== V5HKG8 (Putative cysteine s-methyltransferase) in Ixodes ricinus ==

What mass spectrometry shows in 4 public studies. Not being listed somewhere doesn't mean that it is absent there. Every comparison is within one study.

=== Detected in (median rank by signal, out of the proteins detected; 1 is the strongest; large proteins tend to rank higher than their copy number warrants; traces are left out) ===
  midgut	no. 130 of 810 (4 studies, 35 to 260)

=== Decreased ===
  fully fed vs unfed — midgut of Ixodes ricinus nymphs — 2.3-fold (n=3)
  1 day of feeding vs unfed — midgut of adult female Ixodes ricinus ticks — 2.3-fold (n=3)
  3 days of feeding vs unfed — midgut of adult female Ixodes ricinus ticks — 34-fold (n=3)
  5 days of feeding vs unfed — midgut of adult female Ixodes ricinus ticks — quantified only in Unfed (n=3)
  4 days after detachment vs unfed — midgut of adult female Ixodes ricinus ticks — 13-fold (n=3)
  6 days after detachment vs unfed — midgut of adult female Ixodes ricinus ticks — 5.7-fold (n=3)